## Protein composition of wild-type mouse heart (C57BL/6N) (rows 1–309 of 3400)

Whole hearts from wild-type C57BL/6N mice were ground and digested, and the peptides were measured by isobaric-tag mass spectrometry. These animals were the normal controls for a line carrying a bacterial artificial chromosome with an extra copy of the gene for mitochondrial transcription factor A (TFAM). TFAM packages mitochondrial DNA into nucleoids.

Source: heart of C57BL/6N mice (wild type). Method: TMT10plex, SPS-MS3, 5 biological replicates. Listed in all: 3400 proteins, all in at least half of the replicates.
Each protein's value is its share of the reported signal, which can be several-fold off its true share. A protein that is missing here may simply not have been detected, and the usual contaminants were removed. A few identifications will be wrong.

| Rank | Gene | Protein name | Share (%) |
| --- | --- | --- | --- |
| 1 | Myh6 | Myosin-6 | 7.3 |
| 2 | Ttn | Titin | 5.7 |
| 3 | Tpm1 | Tropomyosin alpha-1 chain | 2.2 |
| 4 | Actc1 | Actin, alpha cardiac muscle 1 | 2 |
| 5 | Hba | Hemoglobin subunit alpha | 1.9 |
| 6 | Myl3 | Myosin light chain 3 | 1.4 |
| 7 | Hbb-bs | Beta-globin | 1.3 |
| 8 | Fabp3 | Fatty acid-binding protein, heart | 1.1 |
| 9 | Atp5f1a | ATP synthase F(1) complex subunit alpha, mitochondrial | 1.1 |
| 10 | Myl2 | Myosin regulatory light chain 2, ventricular/cardiac muscle isoform | 0.89 |
| 11 | Hadha | Trifunctional enzyme subunit alpha, mitochondrial | 0.89 |
| 12 | Alb | Albumin | 0.87 |
| 13 | Mybpc3 | Myosin-binding protein C, cardiac-type | 0.77 |
| 14 | Actn2 | Alpha-actinin-2 | 0.77 |
| 15 | Ckm | Creatine kinase M-type | 0.75 |
| 16 | Atp5pd | ATP synthase peripheral stalk subunit d, mitochondrial | 0.73 |
| 17 | Slc25a4 | ADP/ATP translocase 1 | 0.67 |
| 18 | Mb | Myoglobin | 0.66 |
| 19 | Ahnak | AHNAK nucleoprotein | 0.64 |
| 20 | Myom1 | Myomesin-1 | 0.61 |
| 21 | Ckmt2 | Creatine kinase S-type, mitochondrial | 0.6 |
| 22 | Acadm | Medium-chain specific acyl-CoA dehydrogenase, mitochondrial | 0.58 |
| 23 | Hspa8 | Heat shock cognate 71 kDa protein | 0.56 |
| 24 | Mdh2 | Malate dehydrogenase, mitochondrial | 0.56 |
| 25 | Atp5f1b | ATP synthase F(1) complex catalytic subunit beta, mitochondrial | 0.55 |
| 26 | Aco2 | Aconitate hydratase, mitochondrial | 0.54 |
| 27 | Tnnt2 | Troponin T, cardiac muscle | 0.52 |
| 28 | Got2 | Aspartate aminotransferase, mitochondrial | 0.52 |
| 29 | Hadhb | Trifunctional enzyme subunit beta, mitochondrial | 0.49 |
| 30 | Acaa2 | 3-ketoacyl-CoA thiolase, mitochondrial | 0.49 |
| 31 | Hspd1 | 60 kDa heat shock protein, mitochondrial | 0.47 |
| 32 | Plec | Plectin | 0.46 |
| 33 | Dsp | Desmoplakin | 0.46 |
| 34 | Uqcrb | Cytochrome b-c1 complex subunit 7 | 0.42 |
| 35 | H4c1 | Histone H4 | 0.41 |
| 36 | Aldoa | Fructose-bisphosphate aldolase A | 0.4 |
| 37 | Immt | MICOS complex subunit Mic60 | 0.4 |
| 38 | Tnni3 | Troponin I, cardiac muscle | 0.39 |
| 39 | Myom2 | Myomesin 2 | 0.37 |
| 40 | Uqcrc1 | Cytochrome b-c1 complex subunit 1, mitochondrial | 0.36 |
| 41 | Etfb | Electron transfer flavoprotein subunit beta | 0.35 |
| 42 | Des | Desmin | 0.35 |
| 43 | Obscn | non-specific serine/threonine protein kinase | 0.34 |
| 44 | Atp5po | ATP synthase peripheral stalk subunit OSCP, mitochondrial | 0.33 |
| 45 | Lama2 | Laminin subunit alpha-2 | 0.33 |
| 46 | Pgk1 | Phosphoglycerate kinase 1 | 0.33 |
| 47 | Acat1 | Acetyl-CoA acetyltransferase, mitochondrial | 0.32 |
| 48 | Nebl | Nebulette | 0.3 |
| 49 | Hspa9 | Stress-70 protein, mitochondrial | 0.3 |
| 50 | Tufm | Elongation factor Tu, mitochondrial | 0.3 |
| 51 | Cox5a | Cytochrome c oxidase subunit 5A, mitochondrial | 0.3 |
| 52 | Sptan1 | Spectrin alpha chain, non-erythrocytic 1 | 0.29 |
| 53 | Pgam2 | Phosphoglycerate mutase 2 | 0.29 |
| 54 | Eno1 | Alpha-enolase | 0.29 |
| 55 | Etfa | Electron transfer flavoprotein subunit alpha, mitochondrial | 0.28 |
| 56 | Gapdh | Glyceraldehyde-3-phosphate dehydrogenase | 0.28 |
| 57 | Flnc | Filamin-C | 0.27 |
| 58 | Acadvl | Very long-chain specific acyl-CoA dehydrogenase, mitochondrial | 0.26 |
| 59 | Hspe1 | 10 kDa heat shock protein, mitochondrial | 0.26 |
| 60 | Sucla2 | Succinate--CoA ligase [ADP-forming] subunit beta, mitochondrial | 0.26 |
| 61 | Mdh1 | Malate dehydrogenase, cytoplasmic | 0.26 |
| 62 | Eno3 | Beta-enolase | 0.26 |
| 63 | Vim | Vimentin | 0.25 |
| 64 | Myh9 | Myosin-9 | 0.25 |
| 65 | Col6a3 | Collagen alpha-3(VI) chain | 0.24 |
| 66 | Fabp4 | Fatty acid-binding protein, adipocyte | 0.24 |
| 67 | Hsp90ab1 | Heat shock protein HSP 90-beta | 0.24 |
| 68 | Vcl | Vinculin | 0.24 |
| 69 | Uqcrc2 | Cytochrome b-c1 complex subunit 2, mitochondrial | 0.24 |
| 70 | Lmna | Prelamin-A/C | 0.23 |
| 71 | Eef1a1 | Elongation factor 1-alpha 1 | 0.23 |
| 72 | Dmd | Dystrophin | 0.23 |
| 73 | Nnt | NAD(P) transhydrogenase, mitochondrial | 0.22 |
| 74 | Fh | Fumarate hydratase, mitochondrial | 0.22 |
| 75 | Vdac1 | Non-selective voltage-gated ion channel VDAC1 | 0.22 |
| 76 | Tpi1 | Triosephosphate isomerase | 0.21 |
| 77 | Atp5f1c | ATP synthase F(1) complex subunit gamma, mitochondrial | 0.21 |
| 78 | Pygm | Glycogen phosphorylase, muscle form | 0.21 |
| 79 | Ak1 | Adenylate kinase isoenzyme 1 | 0.21 |
| 80 | Hmgb1 | High mobility group protein B1 | 0.2 |
| 81 | Pkm | Pyruvate kinase PKM | 0.2 |
| 82 | Ywhaz | 14-3-3 protein zeta/delta | 0.2 |
| 83 | H2bc12 | Histone H2B type 1-K | 0.2 |
| 84 | Sptbn1 | Spectrin beta chain, non-erythrocytic 1 | 0.19 |
| 85 | Cycs | Cytochrome c, somatic | 0.19 |
| 86 | Ndufa4 | Cytochrome c oxidase subunit NDUFA4 | 0.19 |
| 87 | Echs1 | Enoyl-CoA hydratase, mitochondrial | 0.19 |
| 88 | Etfdh | Electron transfer flavoprotein-ubiquinone oxidoreductase, mitochondrial | 0.19 |
| 89 | Dld | Dihydrolipoyl dehydrogenase, mitochondrial | 0.19 |
| 90 | Cox5b | Cytochrome c oxidase subunit 5B, mitochondrial | 0.18 |
| 91 | Atp2a2 | Sarcoplasmic/endoplasmic reticulum calcium ATPase 2 | 0.18 |
| 92 | Idh2 | Isocitrate dehydrogenase [NADP], mitochondrial | 0.18 |
| 93 | Ppia | Peptidyl-prolyl cis-trans isomerase A | 0.18 |
| 94 | Gm20425 |  | 0.17 |
| 95 | Casq2 | Calsequestrin-2 | 0.17 |
| 96 | Acadl | Long-chain specific acyl-CoA dehydrogenase, mitochondrial | 0.17 |
| 97 | Ndufs1 | NADH-ubiquinone oxidoreductase 75 kDa subunit, mitochondrial | 0.17 |
| 98 | Myh11 | Myosin-11 | 0.17 |
| 99 | Suclg1 | Succinate--CoA ligase [ADP/GDP-forming] subunit alpha, mitochondrial | 0.17 |
| 100 | Cox6c | Cytochrome c oxidase subunit 6C | 0.17 |
| 101 | Hspg2 | Basement membrane-specific heparan sulfate proteoglycan core protein | 0.17 |
| 102 | Flna | Filamin-A | 0.16 |
| 103 | Pdha1 | Pyruvate dehydrogenase E1 component subunit alpha, somatic form, mitochondrial | 0.16 |
| 104 | Naca | Nascent polypeptide-associated complex subunit alpha, muscle-specific form | 0.16 |
| 105 | Sdha | Succinate dehydrogenase [ubiquinone] flavoprotein subunit, mitochondrial | 0.16 |
| 106 | Pdhb | Pyruvate dehydrogenase E1 component subunit beta, mitochondrial | 0.16 |
| 107 | Csrp3 | Cysteine and glycine-rich protein 3 | 0.16 |
| 108 | Ldhb | L-lactate dehydrogenase B chain | 0.16 |
| 109 | Idh3a | Isocitrate dehydrogenase [NAD] subunit alpha, mitochondrial | 0.16 |
| 110 | Ndufs5 | NADH dehydrogenase [ubiquinone] iron-sulfur protein 5 | 0.15 |
| 111 | Ogdh | 2-oxoglutarate dehydrogenase complex component E1 | 0.15 |
| 112 | Acsl1 | Long-chain-fatty-acid--CoA ligase 1 | 0.15 |
| 113 | Tln1 | Talin-1 | 0.15 |
| 114 | Uqcrq | Cytochrome b-c1 complex subunit 8 | 0.15 |
| 115 | Lamc1 | Laminin subunit gamma-1 | 0.15 |
| 116 | Tnnc1 | Troponin C, slow skeletal and cardiac muscles | 0.15 |
| 117 | Uqcr10 | Cytochrome b-c1 complex subunit 9 | 0.14 |
| 118 | Park7 | Parkinson disease protein 7 homolog | 0.14 |
| 119 | Ndufs6 | NADH dehydrogenase [ubiquinone] iron-sulfur protein 6, mitochondrial | 0.14 |
| 120 | Atp5pf | ATP synthase peripheral stalk subunit F6, mitochondrial | 0.14 |
| 121 | Ldb3 | LIM domain-binding protein 3 | 0.14 |
| 122 | Msn | Moesin | 0.13 |
| 123 | Uqcrfs1 | Cytochrome b-c1 complex subunit Rieske, mitochondrial | 0.13 |
| 124 | Pcca | Propionyl-CoA carboxylase alpha chain, mitochondrial | 0.13 |
| 125 | Hadh | Hydroxyacyl-coenzyme A dehydrogenase, mitochondrial | 0.13 |
| 126 | Myoz2 | Myozenin-2 | 0.13 |
| 127 | Ndufa6 | NADH dehydrogenase [ubiquinone] 1 alpha subcomplex subunit 6 | 0.13 |
| 128 | Lamb1 | Laminin subunit beta-1 | 0.13 |
| 129 | Apoa1 | Apolipoprotein A-I | 0.13 |
| 130 | Dlat | Dihydrolipoyllysine-residue acetyltransferase component of pyruvate dehydrogenase complex, mitochondrial | 0.12 |
| 131 | Trim72 | Tripartite motif-containing protein 72 | 0.12 |
| 132 | Serpina3k | Serine protease inhibitor A3K | 0.12 |
| 133 | Col6a1 | Collagen alpha-1(VI) chain | 0.12 |
| 134 | Chchd3 | MICOS complex subunit Mic19 | 0.12 |
| 135 | Prdx5 | Peroxiredoxin-5, mitochondrial | 0.12 |
| 136 | Eef2 | Elongation factor 2 | 0.12 |
| 137 | Myl7 | Myosin regulatory light chain 2, atrial isoform | 0.12 |
| 138 | Sptb | Spectrin beta chain | 0.11 |
| 139 | Hspa5 | Endoplasmic reticulum chaperone BiP | 0.11 |
| 140 | Plin4 | Perilipin-4 | 0.11 |
| 141 | Ndufa9 | NADH dehydrogenase [ubiquinone] 1 alpha subcomplex subunit 9, mitochondrial | 0.11 |
| 142 | Gatd3 | Glutamine amidotransferase-like class 1 domain-containing protein 3, mitochondrial | 0.11 |
| 143 | Aldh6a1 | Methylmalonate-semialdehyde/malonate-semialdehyde dehydrogenase [acylating], mitochondrial | 0.11 |
| 144 | C3 | Complement C3 | 0.11 |
| 145 | Pzp | Pregnancy zone protein | 0.11 |
| 146 | Sdhb | Succinate dehydrogenase [ubiquinone] iron-sulfur subunit, mitochondrial | 0.11 |
| 147 | Hsp90b1 | Endoplasmin | 0.11 |
| 148 | Ppp1r12b | Protein phosphatase 1 regulatory subunit 12B | 0.11 |
| 149 | Spta1 | Spectrin alpha chain, erythrocytic 1 | 0.11 |
| 150 | Tpm3 | Tropomyosin 3, gamma | 0.11 |
| 151 | Anxa6 | Annexin | 0.11 |
| 152 | Atp5pb | ATP synthase peripheral stalk subunit b, mitochondrial | 0.11 |
| 153 | Gpi | Glucose-6-phosphate isomerase | 0.1 |
| 154 | Cryab | Alpha-crystallin B chain | 0.1 |
| 155 | Sod1 | Superoxide dismutase [Cu-Zn] | 0.1 |
| 156 | Ndufa10 | NADH dehydrogenase [ubiquinone] 1 alpha subcomplex subunit 10, mitochondrial | 0.1 |
| 157 | Vcp | Transitional endoplasmic reticulum ATPase | 0.1 |
| 158 | Ndufc2 | NADH dehydrogenase [ubiquinone] 1 subunit C2 | 0.1 |
| 159 | Ttr | Transthyretin | 0.1 |
| 160 | Idh3b | Isocitrate dehydrogenase | 0.1 |
| 161 | Cs | Citrate synthase, mitochondrial | 0.099 |
| 162 | Cavin1 | Caveolae-associated protein 1 | 0.099 |
| 163 | Oxct1 | Succinyl-CoA:3-ketoacid coenzyme A transferase 1, mitochondrial | 0.098 |
| 164 | Ndufa5 | NADH dehydrogenase [ubiquinone] 1 alpha subcomplex subunit 5 | 0.098 |
| 165 | Glud1 | Glutamate dehydrogenase 1, mitochondrial | 0.097 |
| 166 | Lamb2 | Laminin subunit beta-2 | 0.096 |
| 167 | Cpt2 | Carnitine O-palmitoyltransferase 2, mitochondrial | 0.096 |
| 168 | Atp5f1e | ATP synthase F(1) complex subunit epsilon, mitochondrial | 0.096 |
| 169 | Dcn | Decorin | 0.095 |
| 170 | Cavin4 | Caveolae-associated protein 4 | 0.094 |
| 171 | Nrap | Nebulin-related-anchoring protein | 0.094 |
| 172 | Ndufa8 | NADH dehydrogenase [ubiquinone] 1 alpha subcomplex subunit 8 | 0.094 |
| 173 | Apoa4 | Apolipoprotein A-IV | 0.094 |
| 174 | Cmya5 | Cardiomyopathy-associated protein 5 | 0.093 |
| 175 | Ndufa13 | NADH dehydrogenase [ubiquinone] 1 alpha subcomplex subunit 13 | 0.092 |
| 176 | Stip1 | Stress-induced-phosphoprotein 1 | 0.091 |
| 177 | Coq9 | Ubiquinone biosynthesis protein COQ9, mitochondrial | 0.09 |
| 178 | Tln2 | Talin-2 | 0.09 |
| 179 | Ces1c | Carboxylesterase 1C | 0.09 |
| 180 | Rps3a | Small ribosomal subunit protein eS1 | 0.089 |
| 181 | Myh7 | Myosin-7 | 0.087 |
| 182 | Ech1 | Delta(3,5)-Delta(2,4)-dienoyl-CoA isomerase, mitochondrial | 0.087 |
| 183 | Acads | Short-chain specific acyl-CoA dehydrogenase, mitochondrial | 0.085 |
| 184 | Aldh2 | Aldehyde dehydrogenase, mitochondrial | 0.085 |
| 185 | Rps7 | Small ribosomal subunit protein eS7 | 0.085 |
| 186 | Atp5me | ATP synthase F(0) complex subunit e, mitochondrial | 0.085 |
| 187 | Dbi | Acyl-CoA-binding protein | 0.085 |
| 188 | Eci1 | Enoyl-CoA delta isomerase 1, mitochondrial | 0.084 |
| 189 | Ndufs2 | NADH dehydrogenase [ubiquinone] iron-sulfur protein 2, mitochondrial | 0.084 |
| 190 | Aldh4a1 | Delta-1-pyrroline-5-carboxylate dehydrogenase, mitochondrial | 0.083 |
| 191 | Plpbp | Pyridoxal phosphate homeostasis protein | 0.082 |
| 192 | Pfkm | ATP-dependent 6-phosphofructokinase, muscle type | 0.082 |
| 193 | Sorbs1 | Sorbin and SH3 domain containing 1 | 0.081 |
| 194 | Ctnna1 | Catenin alpha-1 | 0.081 |
| 195 | Pcmt1 | Protein-L-isoaspartate(D-aspartate) O-methyltransferase | 0.081 |
| 196 | Lmnb1 | Lamin-B1 | 0.081 |
| 197 | Sorbs2 | Sorbin and SH3 domain-containing protein 2 | 0.08 |
| 198 | Idh3g | Isocitrate dehydrogenase [NAD] subunit gamma 1, mitochondrial | 0.08 |
| 199 | Pgm1 | Phosphoglucomutase-1 | 0.08 |
| 200 | Ndufs8 | NADH dehydrogenase [ubiquinone] iron-sulfur protein 8, mitochondrial | 0.08 |
| 201 | Kgd4 | Alpha-ketoglutarate dehydrogenase component 4 | 0.08 |
| 202 | Hdlbp | Vigilin | 0.079 |
| 203 | Ndufs4 | NADH dehydrogenase [ubiquinone] iron-sulfur protein 4, mitochondrial | 0.079 |
| 204 | Tubb4b | Tubulin beta-4B chain | 0.079 |
| 205 | Nme2 | Nucleoside diphosphate kinase B | 0.079 |
| 206 | Srl | Sarcalumenin | 0.078 |
| 207 | Hsdl2 | Hydroxysteroid dehydrogenase-like protein 2 | 0.078 |
| 208 | Speg | Striated muscle-specific serine/threonine-protein kinase | 0.077 |
| 209 | Hspb1 | Heat shock protein beta-1 | 0.077 |
| 210 | Dlst | Dihydrolipoyllysine-residue succinyltransferase component of 2-oxoglutarate dehydrogenase complex, mitochondrial | 0.077 |
| 211 | Ahsg | Alpha-2-HS-glycoprotein | 0.076 |
| 212 | Actn4 | Actinin alpha 4 | 0.076 |
| 213 | Slc25a5 | ADP/ATP translocase 2 | 0.075 |
| 214 | Rpl5 | Large ribosomal subunit protein uL18 | 0.075 |
| 215 | Ehd1 | EH domain-containing protein 1 | 0.075 |
| 216 | Dync1h1 | Cytoplasmic dynein 1 heavy chain 1 | 0.075 |
| 217 | Ndufv2 | NADH dehydrogenase [ubiquinone] flavoprotein 2, mitochondrial | 0.074 |
| 218 | Ndufb10 | NADH dehydrogenase [ubiquinone] 1 beta subcomplex subunit 10 | 0.074 |
| 219 | Lonp1 | Lon protease homolog, mitochondrial | 0.073 |
| 220 | Fga | Fibrinogen alpha chain | 0.073 |
| 221 | Mccc1 | Methylcrotonoyl-CoA carboxylase subunit alpha, mitochondrial | 0.073 |
| 222 | Ivd | Isovaleryl-CoA dehydrogenase, mitochondrial | 0.072 |
| 223 | Fgb | Fibrinogen beta chain | 0.072 |
| 224 | Pdhx | Pyruvate dehydrogenase protein X component, mitochondrial | 0.072 |
| 225 | Crat | Carnitine O-acetyltransferase | 0.072 |
| 226 | Decr1 | 2,4-dienoyl-CoA reductase [(3E)-enoyl-CoA-producing], mitochondrial | 0.072 |
| 227 | Pacsin2 | Protein kinase C and casein kinase substrate in neurons protein 2 | 0.072 |
| 228 | Ndufs3 | NADH dehydrogenase [ubiquinone] iron-sulfur protein 3, mitochondrial | 0.071 |
| 229 | Tfam | Transcription factor A, mitochondrial | 0.071 |
| 230 | Ywhag | 14-3-3 protein gamma | 0.071 |
| 231 | Ndufv1 | NADH dehydrogenase [ubiquinone] flavoprotein 1, mitochondrial | 0.071 |
| 232 | Kng1 | Kininogen-1 | 0.071 |
| 233 | Nexn | Nexilin | 0.071 |
| 234 | Uqcrh | Cytochrome b-c1 complex subunit 6, mitochondrial | 0.07 |
| 235 | Sod2 | Superoxide dismutase [Mn], mitochondrial | 0.07 |
| 236 | Hspa4 | Heat shock 70 kDa protein 4 | 0.07 |
| 237 | Txlnb | Beta-taxilin | 0.07 |
| 238 | Hk2 | Hexokinase-2 | 0.07 |
| 239 | Pebp1 | Phosphatidylethanolamine-binding protein 1 | 0.069 |
| 240 | Serpina1c/Serpina1a | Alpha-1-antitrypsin 1-3 | 0.069 |
| 241 | Clybl | Citramalyl-CoA lyase, mitochondrial | 0.068 |
| 242 | Clip1 | CAP-GLY domain containing linker protein 1 | 0.067 |
| 243 | Ndufa12 | NADH dehydrogenase [ubiquinone] 1 alpha subcomplex subunit 12 | 0.066 |
| 244 | Phb1 | Prohibitin 1 | 0.066 |
| 245 | Ndrg2 | Protein NDRG2 | 0.066 |
| 246 | Ablim1 | Actin-binding LIM protein 1 | 0.066 |
| 247 | Ldha | L-lactate dehydrogenase A chain | 0.066 |
| 248 | H1-0 | Histone H1.0 | 0.065 |
| 249 | Ak2 | Adenylate kinase 2, mitochondrial | 0.065 |
| 250 | Phb2 | Prohibitin-2 | 0.065 |
| 251 | Snca | Alpha-synuclein | 0.064 |
| 252 | Rpl23a | Large ribosomal subunit protein uL23 | 0.064 |
| 253 | Cfl1 | Cofilin-1 | 0.063 |
| 254 | Serpinh1 | Serpin H1 | 0.063 |
| 255 | Tmod1 | Tropomodulin-1 | 0.063 |
| 256 | Rps20 | Small ribosomal subunit protein uS10 | 0.063 |
| 257 | Ncl | Nucleolin | 0.063 |
| 258 | Pdia3 | Protein disulfide-isomerase A3 | 0.062 |
| 259 | Ryr2 | Ryanodine receptor 2 | 0.062 |
| 260 | Dbt | Lipoamide acyltransferase component of branched-chain alpha-keto acid dehydrogenase complex, mitochondrial | 0.062 |
| 261 | Uba1 | Ubiquitin-like modifier-activating enzyme 1 | 0.062 |
| 262 | Coq8a | Atypical kinase COQ8A, mitochondrial | 0.062 |
| 263 | Hibadh | 3-hydroxyisobutyrate dehydrogenase, mitochondrial | 0.061 |
| 264 | Ndufa7 | NADH dehydrogenase [ubiquinone] 1 alpha subcomplex subunit 7 | 0.061 |
| 265 | Pygb | Glycogen phosphorylase, brain form | 0.061 |
| 266 | Vwa8 | von Willebrand factor A domain-containing protein 8 | 0.061 |
| 267 | Ndufb4 | NADH dehydrogenase [ubiquinone] 1 beta subcomplex subunit 4 | 0.061 |
| 268 | Ywhae | 14-3-3 protein epsilon | 0.06 |
| 269 | Atp5mf | ATP synthase F(0) complex subunit f, mitochondrial | 0.06 |
| 270 | Anxa2 | Annexin A2 | 0.06 |
| 271 | Lrpprc | Leucine-rich PPR motif-containing protein, mitochondrial | 0.06 |
| 272 | Hk1 | Hexokinase-1 | 0.06 |
| 273 | Opa1 | Dynamin-like GTPase OPA1, mitochondrial | 0.059 |
| 274 | Mtco2 | Cytochrome c oxidase subunit 2 | 0.059 |
| 275 | Ndufb9 | NADH dehydrogenase [ubiquinone] 1 beta subcomplex subunit 9 | 0.059 |
| 276 | Eef1a2 | Elongation factor 1-alpha 2 | 0.058 |
| 277 | Ndufb11 | NADH dehydrogenase [ubiquinone] 1 beta subcomplex subunit 11, mitochondrial | 0.058 |
| 278 | Pccb | Propionyl-CoA carboxylase beta chain, mitochondrial | 0.058 |
| 279 | Col6a2 | Collagen alpha-2(VI) chain | 0.058 |
| 280 | Fhl2 | Four and a half LIM domains protein 2 | 0.057 |
| 281 | Anp32a | Acidic leucine-rich nuclear phosphoprotein 32 family member A | 0.057 |
| 282 | Pfn1 | Profilin-1 | 0.057 |
| 283 | Ak3 | GTP:AMP phosphotransferase AK3, mitochondrial | 0.056 |
| 284 | Got1 | Aspartate aminotransferase, cytoplasmic | 0.056 |
| 285 | Rps8 | Small ribosomal subunit protein eS8 | 0.056 |
| 286 | Vdac3 | Non-selective voltage-gated ion channel VDAC3 | 0.056 |
| 287 | Lap3 | Cytosol aminopeptidase | 0.055 |
| 288 | Suclg2 | Succinate--CoA ligase [GDP-forming] subunit beta, mitochondrial | 0.055 |
| 289 | Acyp2 | Acylphosphatase-2 | 0.055 |
| 290 | Gsn | Gelsolin | 0.055 |
| 291 | Kif5b | Kinesin-1 heavy chain | 0.054 |
| 292 | Flnb | Filamin-B | 0.054 |
| 293 | Synpo2 | Synaptopodin-2 | 0.054 |
| 294 | Actb | Actin, cytoplasmic 1 | 0.054 |
| 295 | Aifm1 | Apoptosis-inducing factor 1, mitochondrial | 0.054 |
| 296 | Unc45b | Protein unc-45 homolog B | 0.054 |
| 297 | Hnrnpa3 | Heterogeneous nuclear ribonucleoprotein A3 | 0.053 |
| 298 | Prdx2 | Peroxiredoxin-2 | 0.053 |
| 299 | Hnrnpa2b1 | Heterogeneous nuclear ribonucleoproteins A2/B1 | 0.053 |
| 300 | Hnrnpm | Heterogeneous nuclear ribonucleoprotein M | 0.053 |
| 301 | Col1a2 | Collagen alpha-2(I) chain | 0.053 |
| 302 | Col6a6 | Collagen alpha-6(VI) chain | 0.052 |
| 303 | Tkt | Transketolase | 0.052 |
| 304 | Taldo1 | Transaldolase | 0.052 |
| 305 | Map4 | Microtubule-associated protein | 0.052 |
| 306 | Mmut | Methylmalonyl-CoA mutase, mitochondrial | 0.051 |
| 307 | Tns1 | Tensin-1 | 0.051 |
| 308 | Eprs1 | Bifunctional glutamate/proline--tRNA ligase | 0.051 |
| 309 | Taco1 | Translational activator of cytochrome c oxidase 1 | 0.05 |

Cardiac myosin (Myh6), titin, tropomyosin and cardiac actin lead the list, with many oxidative enzymes and ATP synthase subunits close behind, as expected for a strongly aerobic muscle. Hemoglobin and albumin come from blood left in the tissue.